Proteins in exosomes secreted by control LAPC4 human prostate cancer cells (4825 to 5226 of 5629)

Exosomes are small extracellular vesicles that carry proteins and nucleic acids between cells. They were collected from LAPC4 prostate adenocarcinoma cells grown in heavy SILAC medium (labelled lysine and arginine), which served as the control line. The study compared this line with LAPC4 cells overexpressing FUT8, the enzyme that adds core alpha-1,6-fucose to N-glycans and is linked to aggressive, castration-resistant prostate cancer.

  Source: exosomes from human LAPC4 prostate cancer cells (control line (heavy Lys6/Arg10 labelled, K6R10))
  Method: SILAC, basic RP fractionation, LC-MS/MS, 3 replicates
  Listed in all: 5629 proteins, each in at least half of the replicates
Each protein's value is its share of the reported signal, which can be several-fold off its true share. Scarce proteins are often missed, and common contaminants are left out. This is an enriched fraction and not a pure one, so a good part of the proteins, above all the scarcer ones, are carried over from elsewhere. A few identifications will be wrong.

| rank | gene name | abundance (ppm) | usual location |
| --- | --- | --- | --- |
| 4825 | RBM10 | 2.1 | nucleus |
| 4826 | POMP | 2.1 | cytoplasm and cytosol |
| 4827 | PPP4R2 | 2.1 | cytoplasm and cytoskeleton |
| 4828 | INPP5B | 2.1 | cytoplasm and cytosol |
| 4829 | SOWAHC | 2.1 |  |
| 4830 | RNF31 | 2.1 | cytoplasm |
| 4831 | CP | 2.1 | secreted |
| 4832 | ITIH5 | 2.1 | secreted |
| 4833 | GTF2B | 2.1 | nucleus and chromosome |
| 4834 | TGFBI | 2.1 | secreted and extracellular space |
| 4835 | SASS6 | 2.1 | cytoplasm and cytoskeleton |
| 4836 | MELK | 2.1 | cell membrane |
| 4837 | ABCB8 | 2.1 | mitochondrion |
| 4838 | PHLDA2 | 2.1 | cytoplasm and membrane |
| 4839 | SMARCD1 | 2 | nucleus |
| 4840 | CTSA | 2 | lysosome |
| 4841 | STRN3 | 2 | cytoplasm and membrane |
| 4842 | NPNT | 2 | secreted and extracellular space |
| 4843 | CELF2 | 2 | nucleus and cytoplasm |
| 4844 | UBR2 | 2 | nucleus and chromosome |
| 4845 | CCDC126 | 2 | secreted |
| 4846 | CTU1 | 2 | cytoplasm |
| 4847 | SKP2 | 2 | cytoplasm and nucleus |
| 4848 | TMEM223 | 2 | mitochondrion |
| 4849 | RAD17 | 2 | nucleus and chromosome |
| 4850 | NAF1 | 2 | cytoplasm and nucleus |
| 4851 | PFKFB2 | 2 |  |
| 4852 | DIAPH3 | 2 | cytoplasm and nucleus |
| 4853 | WDR13 | 2 | nucleus |
| 4854 | GGPS1 | 2 | cytoplasm and perinuclear region |
| 4855 | PARL | 2 | mitochondrion and nucleus |
| 4856 | CNOT3 | 2 | cytoplasm and nucleus |
| 4857 | FARS2 | 2 | mitochondrion |
| 4858 | ZFR | 2 | nucleus and cytoplasm |
| 4859 | LTN1 | 2 | cytoplasm and cytosol |
| 4860 | CARD19 | 2 | nucleus and endoplasmic reticulum |
| 4861 | TAP1 | 2 | endoplasmic reticulum |
| 4862 | SMARCA1 | 2 | nucleus and chromosome |
| 4863 | PLCG2 | 2 | membrane raft |
| 4864 | CFB | 2 | secreted and cell surface |
| 4865 | RRP7A | 2 | nucleus and nucleolus |
| 4866 | DNTTIP2 | 2 | nucleus and nucleolus |
| 4867 | TRABD | 2 |  |
| 4868 | CPSF4 | 1.9 | nucleus |
| 4869 | ZNRF1 | 1.9 | endosome and lysosome |
| 4870 | MAPK8 | 1.9 | cytoplasm and nucleus |
| 4871 | DTNA | 1.9 | cytoplasm and synapse |
| 4872 | KLHL13/KLHL9 | 1.9 |  |
| 4873 | DDHD2 | 1.9 | cytoplasm and cytosol |
| 4874 | SHB | 1.9 | cytoplasm and cell membrane |
| 4875 | LIN28B | 1.9 | nucleus and nucleolus |
| 4876 | RAB3IP | 1.9 | cytoplasm and nucleus |
| 4877 | DHX33 | 1.9 | nucleus and nucleolus |
| 4878 | PPP1R18 | 1.9 | cytoplasm and cytoskeleton |
| 4879 | BPGM | 1.9 |  |
| 4880 | OGFRL1 | 1.9 |  |
| 4881 | TYW3 | 1.9 |  |
| 4882 | MBTPS1 | 1.9 | endoplasmic reticulum and Golgi |
| 4883 | ESF1 | 1.9 | nucleus and nucleolus |
| 4884 | STARD3 | 1.9 | late endosome membrane |
| 4885 | TMOD1 | 1.9 | cytoplasm and cytoskeleton |
| 4886 | MAP3K2 | 1.9 | cytoplasm and nucleus |
| 4887 | LIPA | 1.9 | lysosome |
| 4888 | CMSS1 | 1.9 |  |
| 4889 | MSI1 | 1.9 | cytoplasm and nucleus |
| 4890 | MLH1 | 1.9 | nucleus and chromosome |
| 4891 | GOPC | 1.9 | cytoplasm and Golgi |
| 4892 | ARMC10 | 1.9 | endoplasmic reticulum and mitochondrion |
| 4893 | NUDCD3 | 1.9 |  |
| 4894 | COPS7B | 1.9 | cytoplasm and nucleus |
| 4895 | PRKG1 | 1.9 | cytoplasm |
| 4896 | EFCAB14 | 1.9 |  |
| 4897 | PPP2R5C | 1.9 | nucleus and chromosome |
| 4898 | MAP3K21 | 1.9 |  |
| 4899 | RFK | 1.9 | cytoplasm |
| 4900 | RHOD | 1.9 | cell membrane and early endosome |
| 4901 | CHRAC1 | 1.9 | nucleus |
| 4902 | PTX3 | 1.9 | secreted |
| 4903 | SEC11C | 1.9 | endoplasmic reticulum |
| 4904 | SLC27A2 | 1.9 | endoplasmic reticulum and peroxisome |
| 4905 | ZFX | 1.8 | nucleus |
| 4906 | ORC2 | 1.8 | nucleus |
| 4907 | SCML2 | 1.8 | nucleus |
| 4908 | BIRC2 | 1.8 | cytoplasm and nucleus |
| 4909 | TTC39A | 1.8 |  |
| 4910 | FADS2 | 1.8 | endoplasmic reticulum |
| 4911 | RAB28 | 1.8 | cell membrane and cytoplasm |
| 4912 | COMMD2 | 1.8 | cytoplasm |
| 4913 | VPS39 | 1.8 | cytoplasm and lysosome |
| 4914 | DIRAS1 | 1.8 | cell membrane |
| 4915 | GEMIN7 | 1.8 | nucleus and nucleoplasm |
| 4916 | SPAST | 1.8 | membrane and endoplasmic reticulum |
| 4917 | UBLCP1 | 1.8 | nucleus |
| 4918 | PPM1H | 1.8 | nucleus and cytoplasm |
| 4919 | TLK2 | 1.8 | nucleus and nucleoplasm |
| 4920 | CDC42EP1 | 1.8 | endomembrane system and cytoplasm |
| 4921 | MED31 | 1.8 | nucleus |
| 4922 | TADA2B | 1.8 | nucleus |
| 4923 | PIP5K1C | 1.8 | cell membrane and endomembrane system |
| 4924 | SARDH | 1.8 | mitochondrion |
| 4925 | TECPR1 | 1.8 | cytoplasmic vesicle and autophagosome membrane |
| 4926 | UTP11 | 1.8 | nucleus and nucleolus |
| 4927 | PLCD1 | 1.8 |  |
| 4928 | NDUFB6 | 1.8 | mitochondrion |
| 4929 | GOLGA3 | 1.8 | cytoplasm and Golgi |
| 4930 | TYSND1 | 1.8 | peroxisome |
| 4931 | TMEM67 | 1.8 | cell membrane and endoplasmic reticulum |
| 4932 | FOXRED2 | 1.8 | endoplasmic reticulum |
| 4933 | QPCTL | 1.8 | Golgi |
| 4934 | PTRH1 | 1.8 |  |
| 4935 | VEZF1 | 1.8 | nucleus |
| 4936 | MEGF8 | 1.8 | membrane |
| 4937 | TGM2 | 1.8 | cytoplasm and cytosol |
| 4938 | TBL1XR1 | 1.8 | nucleus |
| 4939 | OSBPL6 | 1.8 | cytoplasm and cytosol |
| 4940 | TTC21B | 1.8 | cytoplasm and cytoskeleton |
| 4941 | DUSP9 | 1.8 | cytoplasm |
| 4942 | FAM177A1 | 1.8 |  |
| 4943 | RAB11FIP5 | 1.8 | cytoplasm and recycling endosome membrane |
| 4944 | HAUS3 | 1.8 | cytoplasm and cytoskeleton |
| 4945 | ANAPC2 | 1.8 |  |
| 4946 | KIF1C | 1.8 | cytoplasm and cytoskeleton |
| 4947 | CUL4A | 1.8 |  |
| 4948 | SAP30 | 1.8 | nucleus |
| 4949 | HOOK1 | 1.8 | cytoplasm and cytoskeleton |
| 4950 | RXRB/RXRA | 1.7 | nucleus and cytoplasm |
| 4951 | TACC3 | 1.7 | cytoplasm and cytoskeleton |
| 4952 | CCDC43 | 1.7 |  |
| 4953 | TEAD4/TEAD1/TEAD3/… | 1.7 | nucleus |
| 4954 | ARL5B | 1.7 |  |
| 4955 | PISD | 1.7 | mitochondrion and cytoplasm |
| 4956 | CHEK1 | 1.7 | nucleus and chromosome |
| 4957 | DGKZ | 1.7 | nucleus and cytoplasm |
| 4958 | CCDC69 | 1.7 | cytoplasm and cytoskeleton |
| 4959 | GATAD2A | 1.7 | nucleus and chromosome |
| 4960 | PLEKHF2 | 1.7 | early endosome membrane and endoplasmic reticulum |
| 4961 | INTS6 | 1.7 | nucleus and chromosome |
| 4962 | MAPRE3 | 1.7 | cytoplasm and cytoskeleton |
| 4963 | PDK2 | 1.7 | mitochondrion |
| 4964 | GRB10 | 1.7 | cytoplasm |
| 4965 | PPP6R2 | 1.7 | cytoplasm |
| 4966 | EPHX2 | 1.7 | cytoplasm and peroxisome |
| 4967 | RAD51C | 1.7 | nucleus and cytoplasm |
| 4968 | SURF1 | 1.7 | mitochondrion |
| 4969 | FBXL12 | 1.7 |  |
| 4970 | RBM45 | 1.7 | cytoplasm and nucleus |
| 4971 | IL17RA | 1.7 | cell membrane and secreted |
| 4972 | MARCHF3 | 1.7 | cytoplasmic vesicle membrane and early endosome membrane |
| 4973 | MINDY2 | 1.7 |  |
| 4974 | HELLS | 1.7 | nucleus |
| 4975 | ANKMY2 | 1.7 | cell projection and cilium |
| 4976 | COIL | 1.7 | nucleus and cajal body |
| 4977 | INF2 | 1.7 | cytoplasm and perinuclear region |
| 4978 | NSA2 | 1.7 | nucleus and nucleolus |
| 4979 | CFAP298 | 1.7 | cytoplasm and cytoskeleton |
| 4980 | UBAP1 | 1.7 | cytoplasm and cytosol |
| 4981 | DVL3 | 1.7 | cytoplasm |
| 4982 | MFSD4B | 1.7 | apical cell membrane |
| 4983 | IFRD2 | 1.7 |  |
| 4984 | BCOR | 1.7 | nucleus |
| 4985 | SHANK3 | 1.7 | cytoplasm and postsynaptic density |
| 4986 | PTP4A3 | 1.7 | cell membrane and early endosome |
| 4987 | NOL10 | 1.7 | nucleus and nucleolus |
| 4988 | DAAM2 | 1.7 |  |
| 4989 | DAB2IP | 1.7 | cytoplasm and cell membrane |
| 4990 | TSPAN5 | 1.6 | cell membrane |
| 4991 | RPP30 | 1.6 | nucleus and nucleolus |
| 4992 | CYTH3 | 1.6 | cytoplasm and cytosol |
| 4993 | SETD7 | 1.6 | nucleus and chromosome |
| 4994 | FTL | 1.6 | cytoplasmic vesicle and autophagosome |
| 4995 | SUPT4H1 | 1.6 | nucleus |
| 4996 | ZNF207 | 1.6 | nucleus and chromosome |
| 4997 | USP4 | 1.6 | cytoplasm and nucleus |
| 4998 | GXYLT1 | 1.6 | membrane |
| 4999 | COG8 | 1.6 | Golgi |
| 5000 | WBP11 | 1.6 | nucleus and cytoplasm |
| 5001 | SIRT2 | 1.6 | nucleus and cytoplasm |
| 5002 | CNOT10 | 1.6 | cytoplasm and nucleus |
| 5003 | NAXD | 1.6 | mitochondrion |
| 5004 | PROZ | 1.6 | secreted |
| 5005 | CD320 | 1.6 | cell membrane |
| 5006 | ZNF280C | 1.6 | nucleus |
| 5007 | CTH | 1.6 | cytoplasm |
| 5008 | SYAP1 | 1.6 | cytoplasm and perinuclear region |
| 5009 | CNTNAP1 | 1.6 | membrane and cell junction |
| 5010 | CAP2 | 1.6 | cell membrane |
| 5011 | PIGU | 1.6 | endoplasmic reticulum |
| 5012 | LMCD1 | 1.6 | cytoplasm and nucleus |
| 5013 | PLEKHJ1 | 1.6 |  |
| 5014 | WDSUB1 | 1.6 |  |
| 5015 | MBD1 | 1.6 | nucleus and chromosome |
| 5016 | MTRR | 1.6 | cytoplasm |
| 5017 | GFUS | 1.6 |  |
| 5018 | PPIP5K2 | 1.6 | cytoplasm and cytosol |
| 5019 | METAP2 | 1.6 | cytoplasm |
| 5020 | ATP13A2 | 1.6 | lysosome and late endosome membrane |
| 5021 | SH3PXD2A | 1.6 | cytoplasm and cell projection |
| 5022 | SLC9A6 | 1.6 | endosome membrane and recycling endosome membrane |
| 5023 | FBXO30 | 1.6 |  |
| 5024 | IGLL5/IGLC1 | 1.6 | secreted |
| 5025 | ZNF629 | 1.6 | nucleus |
| 5026 | RAB38 | 1.6 | cell membrane and melanosome |
| 5027 | MMGT1 | 1.6 | endoplasmic reticulum and Golgi |
| 5028 | LGR4 | 1.6 | cell membrane |
| 5029 | SDF2 | 1.6 | secreted |
| 5030 | PIGX | 1.6 | endoplasmic reticulum |
| 5031 | DAXX | 1.5 | cytoplasm and nucleus |
| 5032 | FGD1 | 1.5 | cytoplasm and cell projection |
| 5033 | GGCX | 1.5 | endoplasmic reticulum |
| 5034 | EHD2 | 1.5 | cell membrane and membrane |
| 5035 | PITHD1 | 1.5 | cytoplasm |
| 5036 | HLTF | 1.5 | cytoplasm and nucleus |
| 5037 | TFAP2A/TFAP2E/TFAP2B | 1.5 | nucleus |
| 5038 | UNG | 1.5 | mitochondrion and nucleus |
| 5039 | ABHD17A | 1.5 | cell membrane and endosome membrane |
| 5040 | CALCOCO1 | 1.5 | cytoplasm and nucleus |
| 5041 | BOLA1 | 1.5 | mitochondrion |
| 5042 | DHRS13 | 1.5 | secreted |
| 5043 | CXXC1 | 1.5 | nucleus |
| 5044 | CHIC2/CHIC1 | 1.5 | cell membrane and cytoplasmic vesicle |
| 5045 | OLFML3 | 1.5 | secreted |
| 5046 | PPP1R9B | 1.5 | cytoplasm and cytoskeleton |
| 5047 | MYEF2 | 1.5 | nucleus |
| 5048 | PCYT2 | 1.5 |  |
| 5049 | CYP2S1 | 1.5 | endoplasmic reticulum and microsome membrane |
| 5050 | MED20 | 1.5 | nucleus |
| 5051 | DHX35 | 1.5 |  |
| 5052 | ARG2 | 1.5 | mitochondrion |
| 5053 | MTMR14 | 1.5 | cytoplasm |
| 5054 | USP8 | 1.5 | cytoplasm and nucleus |
| 5055 | KLHL7 | 1.5 | nucleus and cytoplasm |
| 5056 | SMYD5 | 1.5 | cytoplasm |
| 5057 | MARF1 | 1.5 | peroxisome |
| 5058 | RMDN1 | 1.5 | cytoplasm and cytoskeleton |
| 5059 | PDE5A | 1.5 |  |
| 5060 | SOAT1 | 1.5 | endoplasmic reticulum |
| 5061 | POLG | 1.5 | mitochondrion |
| 5062 | GRIP1 | 1.5 | cytoplasmic vesicle and perikaryon |
| 5063 | ABCA5 | 1.5 | Golgi and lysosome |
| 5064 | THBS4 | 1.5 | endoplasmic reticulum and sarcoplasmic reticulum |
| 5065 | ECD | 1.5 | cytoplasm and nucleus |
| 5066 | PRPF39 | 1.5 | nucleus |
| 5067 | CDK13 | 1.5 | nucleus |
| 5068 | APP | 1.5 | cell membrane and membrane |
| 5069 | S100A9 | 1.5 | secreted and cytoplasm |
| 5070 | RGP1 | 1.5 | cytoplasm and cytosol |
| 5071 | LIFR | 1.5 | cell membrane and secreted |
| 5072 | IL6ST | 1.5 | cell membrane and secreted |
| 5073 | FTO | 1.5 | nucleus and cytoplasm |
| 5074 | CEP97 | 1.5 | cytoplasm and cytoskeleton |
| 5075 | EEIG2 | 1.5 |  |
| 5076 | FASTKD3 | 1.5 | mitochondrion |
| 5077 | ZC3H7B | 1.5 | nucleus |
| 5078 | TUT4 | 1.4 | nucleus and cytoplasm |
| 5079 | PDGFRL | 1.4 | secreted |
| 5080 | MED15 | 1.4 | cytoplasm and nucleus |
| 5081 | BTF3L4 | 1.4 |  |
| 5082 | SGSH | 1.4 | lysosome |
| 5083 | LIMD1 | 1.4 | cytoplasm and nucleus |
| 5084 | YLPM1 | 1.4 | nucleus |
| 5085 | TBC1D8B | 1.4 | cytoplasm and cytosol |
| 5086 | IRGQ | 1.4 | lysosome and cytoplasmic vesicle |
| 5087 | RASSF7 | 1.4 | cytoplasm and cytoskeleton |
| 5088 | RDH10 | 1.4 | microsome membrane and endoplasmic reticulum |
| 5089 | CCZ1/CCZ1B | 1.4 | lysosome |
| 5090 | SLC29A2 | 1.4 | apical cell membrane and basolateral cell membrane |
| 5091 | SETD1A | 1.4 | nucleus and chromosome |
| 5092 | ANKRD52 | 1.4 |  |
| 5093 | DESI2 | 1.4 | cytoplasm |
| 5094 | DCAF1 | 1.4 | cytoplasm and nucleus |
| 5095 | MTO1 | 1.4 | mitochondrion |
| 5096 | ZSWIM8 | 1.4 | cytoplasm and cytosol |
| 5097 | BTN3A3/BTN3A2 | 1.4 | cell membrane |
| 5098 | NUP50 | 1.4 | nucleus and nuclear pore complex |
| 5099 | DFFB | 1.4 | cytoplasm and nucleus |
| 5100 | TM7SF3 | 1.4 | cell membrane |
| 5101 | EDA | 1.4 | cell membrane and secreted |
| 5102 | NFKBIE | 1.4 | cytoplasm |
| 5103 | ALPG/ALPP | 1.4 | cell membrane |
| 5104 | NOCT | 1.4 | cytoplasm and nucleus |
| 5105 | MED12 | 1.4 | nucleus |
| 5106 | TRMT5 | 1.4 | mitochondrion and nucleus |
| 5107 | MAP3K4 | 1.4 | cytoplasm and perinuclear region |
| 5108 | ABCA3 | 1.4 | endosome and multivesicular body membrane |
| 5109 | EGLN1 | 1.4 | cytoplasm and nucleus |
| 5110 | ICAM1 | 1.4 | membrane |
| 5111 | XIAP | 1.4 | cytoplasm and nucleus |
| 5112 | PCOLCE2 | 1.4 | secreted |
| 5113 | INTS4 | 1.4 | nucleus and cytoplasm |
| 5114 | RPAP2 | 1.4 | cytoplasm and nucleus |
| 5115 | ATE1 | 1.4 | nucleus and cytoplasm |
| 5116 | MMTAG2 | 1.4 |  |
| 5117 | EXOSC2 | 1.4 | cytoplasm and nucleus |
| 5118 | CCDC88A | 1.4 | cell membrane and cytoplasm |
| 5119 | VCPIP1 | 1.4 | nucleus and cytoplasm |
| 5120 | NCBP2 | 1.4 | nucleus and cytoplasm |
| 5121 | ASPN | 1.4 | secreted and extracellular space |
| 5122 | AMACR | 1.4 | peroxisome and mitochondrion |
| 5123 | GABPA | 1.4 | nucleus |
| 5124 | UGGT2 | 1.4 | endoplasmic reticulum |
| 5125 | GP1BB | 1.4 | membrane |
| 5126 | PRXL2B | 1.4 | cytoplasm and cytosol |
| 5127 | STK25 | 1.4 | cytoplasm and Golgi |
| 5128 | THBS1 | 1.4 | secreted and cell surface |
| 5129 | CSGALNACT2 | 1.4 | Golgi |
| 5130 | MED8 | 1.3 | nucleus |
| 5131 | ZC3H18 | 1.3 | nucleus |
| 5132 | NSMCE1 | 1.3 | nucleus and chromosome |
| 5133 | ANAPC10 | 1.3 |  |
| 5134 | ACAN | 1.3 | secreted and extracellular space |
| 5135 | DYNC2LI1 | 1.3 | Golgi and cytoplasm |
| 5136 | MBTD1 | 1.3 | nucleus and chromosome |
| 5137 | OGN | 1.3 | secreted and extracellular space |
| 5138 | ATG16L1 | 1.3 | cytoplasm and preautophagosomal structure membrane |
| 5139 | GINM1 | 1.3 | membrane |
| 5140 | SLCO4A1 | 1.3 | cell membrane |
| 5141 | FNDC3A | 1.3 | Golgi |
| 5142 | DNM3 | 1.3 | cytoplasm and cytoskeleton |
| 5143 | TRUB2 | 1.3 | mitochondrion |
| 5144 | CHD3 | 1.3 | nucleus and pml body |
| 5145 | SLC11A2 | 1.3 | early endosome membrane and apical cell membrane |
| 5146 | ELOVL5 | 1.3 | endoplasmic reticulum and cell projection |
| 5147 | NHEJ1 | 1.3 | nucleus and chromosome |
| 5148 | GTPBP2 | 1.3 |  |
| 5149 | MIOS | 1.3 | lysosome |
| 5150 | IRAK4 | 1.3 | cytoplasm |
| 5151 | DLGAP5 | 1.3 | nucleus and cytoplasm |
| 5152 | REXO2 | 1.3 | mitochondrion and cytoplasm |
| 5153 | RASSF2 | 1.3 | nucleus and cytoplasm |
| 5154 | BMI1/PCGF2 | 1.3 | nucleus and cytoplasm |
| 5155 | ELFN1 | 1.3 | membrane and cell projection |
| 5156 | LRWD1 | 1.3 | nucleus and chromosome |
| 5157 | ARSB | 1.3 | lysosome and cell surface |
| 5158 | TRIM38 | 1.3 | cytoplasm |
| 5159 | IRF2BPL | 1.3 | nucleus |
| 5160 | WDR45 | 1.3 | preautophagosomal structure and cytoplasm |
| 5161 | SECTM1 | 1.3 | cell membrane and secreted |
| 5162 | PUM2 | 1.3 | cytoplasm and cytoplasmic granule |
| 5163 | IMP4 | 1.3 | nucleus and nucleolus |
| 5164 | SVEP1 | 1.3 | secreted and nucleus |
| 5165 | FBXO21 | 1.3 |  |
| 5166 | RTL8C/RTL8A/RTL8B | 1.3 |  |
| 5167 | ALAD | 1.3 | cytoplasm and cytosol |
| 5168 | FAM120B | 1.3 | nucleus |
| 5169 | NR3C1 | 1.3 | cytoplasm and nucleus |
| 5170 | MTIF3 | 1.3 | mitochondrion |
| 5171 | TFF2 | 1.2 | secreted |
| 5172 | WASHC2C/WASHC2A | 1.2 | early endosome membrane and cell membrane |
| 5173 | WDCP | 1.2 |  |
| 5174 | CHPF | 1.2 | Golgi and cytoplasm |
| 5175 | SFT2D3 | 1.2 | membrane |
| 5176 | PTDSS2 | 1.2 | endoplasmic reticulum |
| 5177 | CNOT2 | 1.2 | cytoplasm and nucleus |
| 5178 | TERF2 | 1.2 | nucleus and chromosome |
| 5179 | C1orf198 | 1.2 | cytoplasm |
| 5180 | RABGEF1 | 1.2 | cytoplasm and early endosome |
| 5181 | UPF2 | 1.2 | cytoplasm and perinuclear region |
| 5182 | TTI2 | 1.2 |  |
| 5183 | PACC1 | 1.2 | cell membrane |
| 5184 | GYG1 | 1.2 | cytoplasm and nucleus |
| 5185 | SH2B1 | 1.2 | cytoplasm and membrane |
| 5186 | TIAM1 | 1.2 | cell junction and cell membrane |
| 5187 | LRCH1 | 1.2 | cytoplasm |
| 5188 | KIF15 | 1.2 | cytoplasm and cytoskeleton |
| 5189 | TBCEL | 1.2 | cytoplasm and cytoskeleton |
| 5190 | ZCCHC8 | 1.2 | nucleus and nucleoplasm |
| 5191 | INTS8 | 1.2 | nucleus and chromosome |
| 5192 | CHST14 | 1.2 | Golgi |
| 5193 | NR2F6 | 1.2 | nucleus |
| 5194 | RNGTT | 1.2 | nucleus |
| 5195 | DENND6A | 1.2 | recycling endosome and cytoplasm |
| 5196 | PDCL | 1.2 | cell projection and cilium |
| 5197 | HSPB8 | 1.2 | cytoplasm and nucleus |
| 5198 | FIP1L1 | 1.2 | nucleus |
| 5199 | EZH2 | 1.2 | nucleus |
| 5200 | RAD54L2 | 1.2 | nucleus |
| 5201 | CEP85L | 1.2 | cytoplasm and cytoskeleton |
| 5202 | PEX3 | 1.2 | peroxisome |
| 5203 | NMNAT1 | 1.2 | nucleus |
| 5204 | HSPA1L | 1.1 |  |
| 5205 | RAB4B | 1.1 | cell membrane and early endosome membrane |
| 5206 | KALRN | 1.1 | cytoplasm and cytoskeleton |
| 5207 | SOS1 | 1.1 |  |
| 5208 | ORM2 | 1.1 | secreted |
| 5209 | SERGEF | 1.1 | cytoplasm and nucleus |
| 5210 | SIL1 | 1.1 | endoplasmic reticulum |
| 5211 | GPR37 | 1.1 | cell projection and dendrite |
| 5212 | ATXN3 | 1.1 | nucleus and lysosome |
| 5213 | GTF2E1 | 1.1 | nucleus |
| 5214 | ANKRD17 | 1.1 | cytoplasm and nucleus |
| 5215 | ANKRD13A | 1.1 | cell membrane and late endosome |
| 5216 | SNX29 | 1.1 |  |
| 5217 | RALGPS2 | 1.1 | cytoplasm and cell membrane |
| 5218 | MBIP | 1.1 | nucleus and cytoplasm |
| 5219 | PNKP | 1.1 | nucleus and chromosome |
| 5220 | VEZT | 1.1 | cell membrane and cell projection |
| 5221 | UBE3B | 1.1 | postsynaptic density |
| 5222 | TAF2 | 1.1 | nucleus |
| 5223 | AOX1 | 1.1 | cytoplasm |
| 5224 | MED19 | 1.1 | nucleus |
| 5225 | MLYCD | 1.1 | cytoplasm and mitochondrion |
| 5226 | HAUS2 | 1.1 | cytoplasm and cytoskeleton |